## SLC38A3 Solute carrier family 38 member 3, Macaca fascicularis

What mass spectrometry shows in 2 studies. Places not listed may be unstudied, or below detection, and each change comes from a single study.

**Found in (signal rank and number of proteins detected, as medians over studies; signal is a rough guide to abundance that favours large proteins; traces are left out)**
  cerebral cortex — rank 2700 of 5300 (1 study)
  spinal cord — rank 3000 of 5200 (1 study)

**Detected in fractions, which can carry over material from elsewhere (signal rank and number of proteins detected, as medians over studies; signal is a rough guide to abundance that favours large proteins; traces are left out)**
  cerebral cortex, synaptosomes — rank 2100 of 7900 (1 study)